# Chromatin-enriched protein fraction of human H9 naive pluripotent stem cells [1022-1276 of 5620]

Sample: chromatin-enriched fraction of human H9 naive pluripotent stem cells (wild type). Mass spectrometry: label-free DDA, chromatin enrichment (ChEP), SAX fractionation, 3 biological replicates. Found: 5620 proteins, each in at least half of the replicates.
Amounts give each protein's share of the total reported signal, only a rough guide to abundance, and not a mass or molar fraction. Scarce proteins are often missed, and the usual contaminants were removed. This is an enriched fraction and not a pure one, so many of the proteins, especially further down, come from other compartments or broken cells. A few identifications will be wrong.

• RBM28, RNA-binding protein 28 [Q9NW13]	180 ppm, usual location: nucleus and nucleolus
• VPS4B, Vacuolar protein sorting-associated protein 4B [O75351]	180 ppm, usual location: late endosome membrane
• FCF1, rRNA-processing protein FCF1 homolog [Q9Y324]	180 ppm, usual location: nucleus and nucleolus
• NOP16, Nucleolar protein 16 [Q9Y3C1]	180 ppm, usual location: nucleus and nucleolus
• SRBD1, S1 RNA-binding domain-containing protein 1 [Q8N5C6]	180 ppm
• DENR, Density-regulated protein [O43583]	180 ppm, usual location: cytoplasm
• SAE1, SUMO-activating enzyme subunit 1 [Q9UBE0]	180 ppm, usual location: nucleus
• DLAT, Dihydrolipoyllysine-residue acetyltransferase component of pyruvate dehydrogenase complex, mitochondrial [P10515]	180 ppm, usual location: mitochondrion
• NUP54, Nucleoporin p54 [Q7Z3B4]	180 ppm, usual location: nucleus and nuclear pore complex
• TRIP12, E3 ubiquitin-protein ligase TRIP12 [Q14669]	180 ppm, usual location: nucleus and nucleoplasm
• RAB5A, Ras-related protein Rab-5A [P20339]	180 ppm, usual location: cell membrane and early endosome membrane
• ZW10, Centromere/kinetochore protein zw10 homolog [O43264]	180 ppm, usual location: cytoplasm and endoplasmic reticulum
• EXOSC5, Exosome complex component RRP46 [Q9NQT4]	180 ppm, usual location: nucleus and nucleolus
• EFHD2, EF-hand domain-containing protein D2 [Q96C19]	180 ppm, usual location: membrane raft
• GTF2E1, General transcription factor IIE subunit 1 [P29083]	180 ppm, usual location: nucleus
• PAK1IP1, p21-activated protein kinase-interacting protein 1 [Q9NWT1]	180 ppm, usual location: nucleus and nucleolus
• PSMD7, 26S proteasome non-ATPase regulatory subunit 7 [P51665]	180 ppm
• DDI2, Protein DDI1 homolog 2 [Q5TDH0]	180 ppm, usual location: cytoplasm and cytosol
• AQR, RNA helicase aquarius [O60306]	180 ppm, usual location: nucleus and nucleoplasm
• MOGS, Mannosyl-oligosaccharide glucosidase [Q13724]	180 ppm, usual location: endoplasmic reticulum
• IMP4, U3 small nucleolar ribonucleoprotein protein IMP4 [Q96G21]	180 ppm, usual location: nucleus and nucleolus
• IPO4, Importin-4 [Q8TEX9]	180 ppm, usual location: cytoplasm and nucleus
• LRRC47, Leucine-rich repeat-containing protein 47 [Q8N1G4]	170 ppm
• PDXDC1, Pyridoxal-dependent decarboxylase domain-containing protein 1 [Q6P996]	170 ppm
• UGP2, UTP--glucose-1-phosphate uridylyltransferase [Q16851]	170 ppm, usual location: cytoplasm
• PLIN3, Perilipin-3 [O60664]	170 ppm, usual location: lipid droplet and endosome membrane
• NOL9, Polynucleotide 5'-hydroxyl-kinase NOL9 [Q5SY16]	170 ppm, usual location: nucleus and nucleolus
• PSMA5, Proteasome subunit alpha type-5 [P28066]	170 ppm, usual location: cytoplasm and nucleus
• RBM27, RNA-binding protein 27 [Q9P2N5]	170 ppm, usual location: cytoplasm and nucleus
• CTPS1, CTP synthase 1 [P17812]	170 ppm, usual location: cytoplasm and cytosol
• EIF6, Eukaryotic translation initiation factor 6 [P56537]	170 ppm, usual location: cytoplasm and nucleus
• ARFGEF1, Brefeldin A-inhibited guanine nucleotide-exchange protein 1 [Q9Y6D6]	170 ppm, usual location: cytoplasm and perinuclear region
• CENPV, Centromere protein V [Q7Z7K6]	170 ppm, usual location: chromosome and centromere
• ZBTB10, Zinc finger and BTB domain-containing protein 10 [Q96DT7]	170 ppm, usual location: nucleus
• SCOC, Short coiled-coil protein [Q9UIL1]	170 ppm, usual location: Golgi and cytoplasm
• ADSS2, Adenylosuccinate synthetase isozyme 2 [P30520]	170 ppm, usual location: cytoplasm and mitochondrion
• FARSA, Phenylalanine--tRNA ligase alpha subunit [Q9Y285]	170 ppm, usual location: cytoplasm
• ESF1, ESF1 homolog [Q9H501]	170 ppm, usual location: nucleus and nucleolus
• DDX19A, ATP-dependent RNA helicase DDX19A [Q9NUU7]	170 ppm, usual location: cytoplasm and nucleus
• GLO1, Lactoylglutathione lyase [Q04760]	170 ppm
• GINS3, DNA replication complex GINS protein PSF3 [Q9BRX5]	170 ppm, usual location: nucleus and chromosome
• DPPA2, Developmental pluripotency-associated protein 2 [Q7Z7J5]	170 ppm, usual location: nucleus
• STOML2, Stomatin-like protein 2, mitochondrial [Q9UJZ1]	170 ppm, usual location: cell membrane and mitochondrion
• NAA10, N-alpha-acetyltransferase 10 [P41227]	170 ppm, usual location: cytoplasm and nucleus
• ELAC2, Zinc phosphodiesterase ELAC protein 2 [Q9BQ52]	170 ppm, usual location: mitochondrion and nucleus
• DDX52, Probable ATP-dependent RNA helicase DDX52 [Q9Y2R4]	170 ppm, usual location: nucleus and nucleolus
• NACC1, Nucleus accumbens-associated protein 1 [Q96RE7]	170 ppm, usual location: nucleus and cytoplasm
• VIRMA, Protein virilizer homolog [Q69YN4]	170 ppm, usual location: nucleus and nucleoplasm
• CFDP1, Craniofacial development protein 1 [Q9UEE9]	170 ppm, usual location: chromosome and centromere
• CPSF3, Cleavage and polyadenylation specificity factor subunit 3 [Q9UKF6]	170 ppm, usual location: nucleus
• DNAJC9, DnaJ homolog subfamily C member 9 [Q8WXX5]	170 ppm, usual location: nucleus and cytoplasm
• CPNE3, Copine-3 [O75131]	170 ppm, usual location: nucleus and cytoplasm
• DYNC1LI2, Cytoplasmic dynein 1 light intermediate chain 2 [O43237]	170 ppm, usual location: cytoplasm and cytoskeleton
• CTCF, Transcriptional repressor CTCF [P49711]	170 ppm, usual location: nucleus and nucleoplasm
• DDX24, ATP-dependent RNA helicase DDX24 [Q9GZR7]	170 ppm, usual location: cytoplasm and nucleus
• ASS1, Argininosuccinate synthase [P00966]	170 ppm, usual location: cytoplasm and cytosol
• AGPS, Alkyldihydroxyacetonephosphate synthase, peroxisomal [O00116]	170 ppm, usual location: peroxisome
• ERLIN2, Erlin-2 [O94905]	170 ppm, usual location: endoplasmic reticulum
• SAR1A, Small COPII coat GTPase SAR1A [Q9NR31]	170 ppm, usual location: endoplasmic reticulum and Golgi
• RPS9, Small ribosomal subunit protein uS4 [P46781]	170 ppm, usual location: cytoplasm and nucleus
• LMAN1, Protein ERGIC-53 [P49257]	170 ppm, usual location: endoplasmic reticulum and Golgi
• CDC73, Parafibromin [Q6P1J9]	170 ppm, usual location: nucleus
• FLAD1, FAD synthase [Q8NFF5]	170 ppm, usual location: mitochondrion and cytoplasm
• GID8, Glucose-induced degradation protein 8 homolog [Q9NWU2]	170 ppm, usual location: cytoplasm and nucleus
• RPL12, Large ribosomal subunit protein uL11 [P30050]	170 ppm, usual location: cytoplasm
• MSN, Moesin [P26038]	170 ppm, usual location: cell membrane and cytoplasm
• SMC2, Structural maintenance of chromosomes protein 2 [O95347]	170 ppm, usual location: nucleus and cytoplasm
• PYCARD, Apoptosis-associated speck-like protein containing a CARD [Q9ULZ3]	170 ppm, usual location: cytoplasm and inflammasome
• NUP88, Nuclear pore complex protein Nup88 [Q99567]	170 ppm, usual location: nucleus and nuclear pore complex
• IMP3, U3 small nucleolar ribonucleoprotein protein IMP3 [Q9NV31]	170 ppm, usual location: nucleus and nucleolus
• ARHGEF16, Rho guanine nucleotide exchange factor 16 [Q5VV41]	170 ppm, usual location: cytoplasm
• ALKBH5, RNA demethylase ALKBH5 [Q6P6C2]	170 ppm, usual location: nucleus
• ENOPH1, Enolase-phosphatase E1 [Q9UHY7]	170 ppm, usual location: cytoplasm and nucleus
• BAZ1B, Tyrosine-protein kinase BAZ1B [Q9UIG0]	170 ppm, usual location: nucleus
• GMFB, Glia maturation factor beta [P60983]	170 ppm
• TKTL1, Transketolase-like protein 1 [P51854]	170 ppm, usual location: cytoplasm
• ATP5F1A, ATP synthase F(1) complex subunit alpha, mitochondrial [P25705]	170 ppm, usual location: mitochondrion and cell membrane
• RPRD1A, Regulation of nuclear pre-mRNA domain-containing protein 1A [Q96P16]	170 ppm, usual location: nucleus
• ACP1, Low molecular weight phosphotyrosine protein phosphatase [P24666]	160 ppm, usual location: cytoplasm
• AKR1B1, Aldo-keto reductase family 1 member B1 [P15121]	160 ppm, usual location: cytoplasm
• CYFIP1, Cytoplasmic FMR1-interacting protein 1 [Q7L576]	160 ppm, usual location: cytoplasm and perinuclear region
• COPE, Coatomer subunit epsilon [O14579]	160 ppm, usual location: cytoplasm and Golgi
• PRIM1, DNA primase small subunit [P49642]	160 ppm
• FUBP3, Far upstream element-binding protein 3 [Q96I24]	160 ppm, usual location: nucleus
• UGDH, UDP-glucose 6-dehydrogenase [O60701]	160 ppm
• UAP1L1, UDP-N-acetylhexosamine pyrophosphorylase-like protein 1 [Q3KQV9]	160 ppm
• DENND4C, DENN domain-containing protein 4C [Q5VZ89]	160 ppm, usual location: cytoplasmic vesicle membrane and cell membrane
• RAE1, mRNA export factor RAE1 [P78406]	160 ppm, usual location: cytoplasm and nucleus
• ELOB, Elongin-B [Q15370]	160 ppm, usual location: nucleus
• LIG3, DNA ligase 3 [P49916]	160 ppm, usual location: mitochondrion and nucleus
• RBM22, Pre-mRNA-splicing factor RBM22 [Q9NW64]	160 ppm, usual location: nucleus and cytoplasm
• PGM2, Phosphopentomutase [Q96G03]	160 ppm, usual location: cytoplasm and cytosol
• ACAA1, 3-ketoacyl-CoA thiolase, peroxisomal [P09110]	160 ppm, usual location: peroxisome
• LRRC40, Leucine-rich repeat-containing protein 40 [Q9H9A6]	160 ppm
• RPL7A, Large ribosomal subunit protein eL8 [P62424]	160 ppm, usual location: cytoplasm
• DIS3, Exosome complex exonuclease RRP44 [Q9Y2L1]	160 ppm, usual location: cytoplasm and nucleus
• CSTB, Cystatin-B [P04080]	160 ppm, usual location: cytoplasm and nucleus
• CIAPIN1, Anamorsin [Q6FI81]	160 ppm, usual location: cytoplasm and nucleus
• RPS25, Small ribosomal subunit protein eS25 [P62851]	160 ppm, usual location: cytoplasm
• RPL27A, Large ribosomal subunit protein uL15 [P46776]	160 ppm, usual location: cytoplasm
• NUP188, Nucleoporin NUP188 [Q5SRE5]	160 ppm, usual location: nucleus and nuclear pore complex
• NT5DC1, 5'-nucleotidase domain-containing protein 1 [Q5TFE4]	160 ppm
• ZCCHC8, Zinc finger CCHC domain-containing protein 8 [Q6NZY4]	160 ppm, usual location: nucleus and nucleoplasm
• FXR1, RNA-binding protein FXR1 [P51114]	160 ppm, usual location: cytoplasm and cytoplasmic ribonucleoprotein granule
• NPLOC4, Nuclear protein localization protein 4 homolog [Q8TAT6]	160 ppm, usual location: cytoplasm and cytosol
• SAP18, Histone deacetylase complex subunit SAP18 [O00422]	160 ppm, usual location: nucleus and cytoplasm
• RAD50, DNA repair protein RAD50 [Q92878]	160 ppm, usual location: nucleus and chromosome
• PQBP1, Polyglutamine-binding protein 1 [O60828]	160 ppm, usual location: nucleus and cytoplasmic granule
• ACOT7, Cytosolic acyl coenzyme A thioester hydrolase [O00154]	160 ppm, usual location: cytoplasm and cytosol
• USP14, Ubiquitin carboxyl-terminal hydrolase 14 [P54578]	160 ppm, usual location: cytoplasm and cell membrane
• PLRG1, Pleiotropic regulator 1 [O43660]	160 ppm, usual location: nucleus
• SUGP2, SURP and G-patch domain-containing protein 2 [Q8IX01]	160 ppm, usual location: nucleus
• ATP6V1B2, V-type proton ATPase subunit B, brain isoform [P21281]	160 ppm, usual location: apical cell membrane and melanosome
• RBM12B, RNA-binding protein 12B [Q8IXT5]	160 ppm
• CSDE1, Cold shock domain-containing protein E1 [O75534]	160 ppm, usual location: cytoplasm and stress granule
• CDK11B, Cyclin-dependent kinase 11B [P21127]	160 ppm, usual location: cytoplasm and nucleus
• SBDS, Ribosome maturation protein SBDS [Q9Y3A5]	160 ppm, usual location: cytoplasm and nucleus
• UBE2O, (E3-independent) E2 ubiquitin-conjugating enzyme [Q9C0C9]	160 ppm, usual location: cytoplasm and nucleus
• NCAPG, Condensin complex subunit 3 [Q9BPX3]	160 ppm, usual location: nucleus and cytoplasm
• AIMP2, Aminoacyl tRNA synthase complex-interacting multifunctional protein 2 [Q13155]	160 ppm, usual location: cytoplasm and cytosol
• DR1, Protein Dr1 [Q01658]	160 ppm, usual location: nucleus
• HSPE1-MOB4, HSPE1-MOB4 readthrough [S4R3N1]	160 ppm
• PITRM1, Presequence protease, mitochondrial [Q5JRX3]	160 ppm, usual location: mitochondrion
• ALDOC, Fructose-bisphosphate aldolase C [P09972]	160 ppm
• SEPTIN11, Septin-11 [Q9NVA2]	160 ppm, usual location: cytoplasm and cytoskeleton
• ALDH2, Aldehyde dehydrogenase, mitochondrial [P05091]	150 ppm, usual location: mitochondrion
• SEC31A, Protein transport protein Sec31A [O94979]	150 ppm, usual location: cytoplasm and cytoplasmic vesicle
• EXOSC2, Exosome complex component RRP4 [Q13868]	150 ppm, usual location: cytoplasm and nucleus
• SSR4, Translocon-associated protein subunit delta [P51571]	150 ppm, usual location: endoplasmic reticulum
• NUBP2, Cytosolic Fe-S cluster assembly factor NUBP2 [Q9Y5Y2]	150 ppm, usual location: nucleus and cytoplasm
• TRMT1, tRNA (guanine(26)-N(2))-dimethyltransferase [Q9NXH9]	150 ppm, usual location: mitochondrion and nucleus
• LUC7L, Putative RNA-binding protein Luc7-like 1 [Q9NQ29]	150 ppm
• RAB1B, Ras-related protein Rab-1B [Q9H0U4]	150 ppm, usual location: cytoplasm and membrane
• CDK2AP1, Cyclin-dependent kinase 2-associated protein 1 [O14519]	150 ppm, usual location: nucleus and chromosome
• TMA16, Translation machinery-associated protein 16 [Q96EY4]	150 ppm, usual location: nucleus
• TXNDC5, Thioredoxin domain-containing protein 5 [Q8NBS9]	150 ppm, usual location: endoplasmic reticulum
• SUPT6H, Transcription elongation factor SPT6 [Q7KZ85]	150 ppm, usual location: nucleus
• RPS14, Small ribosomal subunit protein uS11 [P62263]	150 ppm, usual location: cytoplasm and nucleus
• SFN, 14-3-3 protein sigma [P31947]	150 ppm, usual location: cytoplasm and nucleus
• PAF1, RNA polymerase II-associated factor 1 homolog [Q8N7H5]	150 ppm, usual location: nucleus
• RPS6KA1, Ribosomal protein S6 kinase alpha-1 [Q15418]	150 ppm, usual location: nucleus and cytoplasm
• MAPK1, Mitogen-activated protein kinase 1 [P28482]	150 ppm, usual location: cytoplasm and cytoskeleton
• TJP1, Tight junction protein 1 [Q07157]	150 ppm, usual location: cell membrane and cell junction
• DNM2, Dynamin-2 [P50570]	150 ppm, usual location: cytoplasm and cytoskeleton
• SNX3, Sorting nexin-3 [O60493]	150 ppm, usual location: early endosome and cytoplasmic vesicle
• PRPS1, Ribose-phosphate pyrophosphokinase 1 [P60891]	150 ppm
• AK1, Adenylate kinase isoenzyme 1 [P00568]	150 ppm, usual location: cytoplasm
• NAPA, Alpha-soluble NSF attachment protein [P54920]	150 ppm, usual location: cell membrane
• TFRC, Transferrin receptor protein 1 [P02786]	150 ppm, usual location: cell membrane and melanosome
• DBI, Acyl-CoA-binding protein [P07108]	150 ppm, usual location: endoplasmic reticulum and Golgi
• ERP44, Endoplasmic reticulum resident protein 44 [Q9BS26]	150 ppm, usual location: endoplasmic reticulum
• ABCF3, ATP-binding cassette sub-family F member 3 [Q9NUQ8]	150 ppm
• AKAP8L, A-kinase anchor protein 8-like [Q9ULX6]	150 ppm, usual location: nucleus and pml body
• SMARCE1, SWI/SNF-related matrix-associated actin-dependent regulator of chromatin subfamily E member 1 [Q969G3]	150 ppm, usual location: nucleus
• MYCBP, c-Myc-binding protein [Q99417]	150 ppm, usual location: cytoplasm and nucleus
• SCFD1, Sec1 family domain-containing protein 1 [Q8WVM8]	150 ppm, usual location: cytoplasm and endoplasmic reticulum
• AASS, Alpha-aminoadipic semialdehyde synthase, mitochondrial [Q9UDR5]	150 ppm, usual location: mitochondrion
• HARS1, Histidine--tRNA ligase, cytoplasmic [P12081]	150 ppm, usual location: cytoplasm
• MDH1, Malate dehydrogenase, cytoplasmic [P40925]	150 ppm, usual location: cytoplasm and cytosol
• RBM42, RNA-binding protein 42 [Q9BTD8]	150 ppm, usual location: nucleus and cytoplasm
• AGFG1, Arf-GAP domain and FG repeat-containing protein 1 [P52594]	150 ppm, usual location: nucleus and cytoplasmic vesicle
• TNS3, Tensin-3 [Q68CZ2]	150 ppm, usual location: cell junction and focal adhesion
• NCOA5, Nuclear receptor coactivator 5 [Q9HCD5]	150 ppm, usual location: nucleus
• LIG1, DNA ligase 1 [P18858]	150 ppm, usual location: nucleus
• UBE2K, Ubiquitin-conjugating enzyme E2 K [P61086]	150 ppm, usual location: cytoplasm
• IDE, Insulin-degrading enzyme [P14735]	150 ppm, usual location: cytoplasm and cytosol
• AK2, Adenylate kinase 2, mitochondrial [P54819]	150 ppm, usual location: mitochondrion
• EIF3M, Eukaryotic translation initiation factor 3 subunit M [Q7L2H7]	150 ppm, usual location: cytoplasm
• AHCTF1, Protein ELYS [Q8WYP5]	150 ppm, usual location: cytoplasm and nucleus
• GTF3C2, General transcription factor 3C polypeptide 2 [Q8WUA4]	150 ppm, usual location: nucleus
• SRP72, Signal recognition particle subunit SRP72 [O76094]	150 ppm, usual location: cytoplasm and endoplasmic reticulum
• UTP18, U3 small nucleolar RNA-associated protein 18 homolog [Q9Y5J1]	150 ppm, usual location: nucleus and nucleolus
• HMGA1, High mobility group protein HMG-I/HMG-Y [P17096]	150 ppm, usual location: nucleus and chromosome
• PPP1R10, Serine/threonine-protein phosphatase 1 regulatory subunit 10 [Q96QC0]	150 ppm, usual location: nucleus and chromosome
• ATXN10, Ataxin-10 [Q9UBB4]	150 ppm, usual location: cytoplasm and perinuclear region
• PMVK, Phosphomevalonate kinase [Q15126]	150 ppm, usual location: cytoplasm and cytosol
• TRIM71, E3 ubiquitin-protein ligase TRIM71 [Q2Q1W2]	150 ppm, usual location: cytoplasm and p-body
• UBQLN1, Ubiquilin-1 [Q9UMX0]	150 ppm, usual location: cytoplasm and nucleus
• CUL3, Cullin-3 [Q13618]	140 ppm, usual location: nucleus and Golgi
• PAFAH1B1, Platelet-activating factor acetylhydrolase IB subunit beta [P43034]	140 ppm, usual location: cytoplasm and cytoskeleton
• NLN, Neurolysin, mitochondrial [Q9BYT8]	140 ppm, usual location: mitochondrion and cytoplasm
• SEC23IP, SEC23-interacting protein [Q9Y6Y8]	140 ppm, usual location: cytoplasmic vesicle and copii-coated vesicle membrane
• PRP4K, Serine/threonine-protein kinase PRP4 homolog [Q13523]	140 ppm, usual location: nucleus and chromosome
• DBN1, Drebrin [Q16643]	140 ppm, usual location: cytoplasm and cell projection
• NSUN5, 28S rRNA (cytosine-C(5))-methyltransferase [Q96P11]	140 ppm, usual location: nucleus and nucleolus
• MYO1E, Unconventional myosin-Ie [Q12965]	140 ppm, usual location: cytoplasm and cytoskeleton
• UFD1, Ubiquitin recognition factor in ER-associated degradation protein 1 [Q92890]	140 ppm, usual location: nucleus and cytoplasm
• LRWD1, Leucine-rich repeat and WD repeat-containing protein 1 [Q9UFC0]	140 ppm, usual location: nucleus and chromosome
• THUMPD1, THUMP domain-containing protein 1 [Q9NXG2]	140 ppm
• EIF1AX/EIF1AY, Eukaryotic translation initiation factor 1A, X-chromosomal [P47813]	140 ppm, usual location: cytoplasm
• TRAP1, Heat shock protein 75 kDa, mitochondrial [Q12931]	140 ppm, usual location: mitochondrion
• CORO7, Coronin-7 [P57737]	140 ppm, usual location: Golgi and cytoplasmic vesicle
• ARPC4, Actin-related protein 2/3 complex subunit 4 [P59998]	140 ppm, usual location: cytoplasm and cytoskeleton
• ZNF318, Zinc finger protein 318 [Q5VUA4]	140 ppm, usual location: nucleus
• TPD52L2, Tumor protein D54 [O43399]	140 ppm
• SNRNP40, U5 small nuclear ribonucleoprotein 40 kDa protein [Q96DI7]	140 ppm, usual location: nucleus
• FH, Fumarate hydratase, mitochondrial [P07954]	140 ppm, usual location: mitochondrion and cytoplasm
• BEND3, BEN domain-containing protein 3 [Q5T5X7]	140 ppm, usual location: nucleus and nucleolus
• SMN1, Survival motor neuron protein [Q16637]	140 ppm, usual location: nucleus and gem
• ZNF638, Zinc finger protein 638 [Q14966]	140 ppm, usual location: nucleus
• PPP2R5D, Serine/threonine-protein phosphatase 2A 56 kDa regulatory subunit delta isoform [Q14738]	140 ppm, usual location: cytoplasm and nucleus
• SMPD4, Sphingomyelin phosphodiesterase 4 [Q9NXE4]	140 ppm, usual location: endoplasmic reticulum and Golgi
• AK4, Adenylate kinase 4, mitochondrial [P27144]	140 ppm, usual location: mitochondrion
• RPS28, Small ribosomal subunit protein eS28 [P62857]	140 ppm, usual location: cytoplasm and cytosol
• STAU1, Double-stranded RNA-binding protein Staufen homolog 1 [O95793]	140 ppm, usual location: cytoplasm and rough endoplasmic reticulum
• KIF23, Kinesin-like protein KIF23 [Q02241]	140 ppm, usual location: nucleus and cytoplasm
• ILK, Scaffold protein ILK [Q13418]	140 ppm, usual location: cell junction and focal adhesion
• DFFA, DNA fragmentation factor subunit alpha [O00273]	140 ppm, usual location: cytoplasm
• GOLPH3, Golgi phosphoprotein 3 [Q9H4A6]	140 ppm, usual location: Golgi and mitochondrion
• CHAMP1, Chromosome alignment-maintaining phosphoprotein 1 [Q96JM3]	140 ppm, usual location: nucleus and chromosome
• TRIM25, E3 ubiquitin/ISG15 ligase TRIM25 [Q14258]	140 ppm, usual location: cytoplasm and stress granule
• FAF2, FAS-associated factor 2 [Q96CS3]	140 ppm, usual location: cytoplasm and lipid droplet
• LAS1L, Ribosomal biogenesis protein LAS1L [Q9Y4W2]	140 ppm, usual location: nucleus and nucleolus
• CAB39, Calcium-binding protein 39 [Q9Y376]	140 ppm, usual location: cytoplasm
• ATP6V1E1, V-type proton ATPase subunit E 1 [P36543]	140 ppm, usual location: apical cell membrane and cytoplasmic vesicle
• PDS5B, Sister chromatid cohesion protein PDS5 homolog B [Q9NTI5]	140 ppm, usual location: nucleus
• NMT1, Glycylpeptide N-tetradecanoyltransferase 1 [P30419]	140 ppm, usual location: cytoplasm and cytosol
• BAG2, BAG family molecular chaperone regulator 2 [O95816]	140 ppm
• DNAJC17, DnaJ homolog subfamily C member 17 [Q9NVM6]	140 ppm, usual location: cytoplasm and nucleus
• MAD1L1, Mitotic spindle assembly checkpoint protein MAD1 [Q9Y6D9]	140 ppm, usual location: nucleus and chromosome
• PTPN11, Tyrosine-protein phosphatase non-receptor type 11 [Q06124]	140 ppm, usual location: cytoplasm and nucleus
• DHX38, Pre-mRNA-splicing factor ATP-dependent RNA helicase PRP16 [Q92620]	140 ppm, usual location: nucleus
• MTA1, Metastasis-associated protein MTA1 [Q13330]	140 ppm, usual location: nucleus and cytoplasm
• PXN, Paxillin [P49023]	140 ppm, usual location: cytoplasm and cytoskeleton
• CARS1, Cysteine--tRNA ligase, cytoplasmic [P49589]	140 ppm, usual location: cytoplasm
• TRMT1L, tRNA (guanine(27)-N(2))-dimethyltransferase [Q7Z2T5]	140 ppm, usual location: nucleus and nucleolus
• OGA, Protein O-GlcNAcase [O60502]	140 ppm, usual location: nucleus and cytoplasm
• PPP1R12A, Protein phosphatase 1 regulatory subunit 12A [O14974]	140 ppm, usual location: cytoplasm and cytoskeleton
• DCAKD, Dephospho-CoA kinase domain-containing protein [Q8WVC6]	140 ppm
• OGFOD1, Prolyl 3-hydroxylase OGFOD1 [Q8N543]	140 ppm, usual location: cytoplasm and nucleus
• PTPN6, Tyrosine-protein phosphatase non-receptor type 6 [P29350]	140 ppm, usual location: cytoplasm and nucleus
• ARID3A, AT-rich interactive domain-containing protein 3A [Q99856]	140 ppm, usual location: nucleus and cytoplasm
• SYNE2, Nesprin-2 [Q8WXH0]	140 ppm, usual location: nucleus and sarcoplasmic reticulum membrane
• FAM50A, Protein FAM50A [Q14320]	140 ppm, usual location: nucleus
• SPAST, Spastin [Q9UBP0]	140 ppm, usual location: membrane and endoplasmic reticulum
• KDM4A, Lysine-specific demethylase 4A [O75164]	140 ppm, usual location: nucleus
• YTHDF3, YTH domain-containing family protein 3 [Q7Z739]	140 ppm, usual location: cytoplasm and cytosol
• SMAP, Small acidic protein [O00193]	140 ppm
• HSPE1, 10 kDa heat shock protein, mitochondrial [P61604]	140 ppm, usual location: mitochondrion
• RFC2, Replication factor C subunit 2 [P35250]	140 ppm, usual location: nucleus
• RPS27, Small ribosomal subunit protein eS27 [P42677]	140 ppm, usual location: cytoplasm and nucleus
• NDC1, Nucleoporin NDC1 [Q9BTX1]	130 ppm, usual location: nucleus and nuclear pore complex
• RRP7A, Ribosomal RNA-processing protein 7 homolog A [Q9Y3A4]	130 ppm, usual location: nucleus and nucleolus
• CLPX, ATP-dependent clpX-like chaperone, mitochondrial [O76031]	130 ppm, usual location: mitochondrion
• MT1H, Metallothionein-1H [P80294]	130 ppm
• SMC4, Structural maintenance of chromosomes protein 4 [Q9NTJ3]	130 ppm, usual location: nucleus and cytoplasm
• EIF3K, Eukaryotic translation initiation factor 3 subunit K [Q9UBQ5]	130 ppm, usual location: nucleus and cytoplasm
• USP48, Ubiquitin carboxyl-terminal hydrolase 48 [Q86UV5]	130 ppm, usual location: cytoplasm and nucleus
• PGM3, Phosphoacetylglucosamine mutase [O95394]	130 ppm
• NSDHL, Sterol-4-alpha-carboxylate 3-dehydrogenase, decarboxylating [Q15738]	130 ppm, usual location: endoplasmic reticulum and lipid droplet
• GLDC, Glycine dehydrogenase (decarboxylating), mitochondrial [P23378]	130 ppm, usual location: mitochondrion
• NUP214, Nuclear pore complex protein Nup214 [P35658]	130 ppm, usual location: nucleus and nuclear pore complex
• ATP1A1, Sodium/potassium-transporting ATPase subunit alpha-1 [P05023]	130 ppm, usual location: cell membrane and basolateral cell membrane
• SNX2, Sorting nexin-2 [O60749]	130 ppm, usual location: early endosome membrane and cell projection
• PHPT1, 14 kDa phosphohistidine phosphatase [Q9NRX4]	130 ppm, usual location: cytoplasm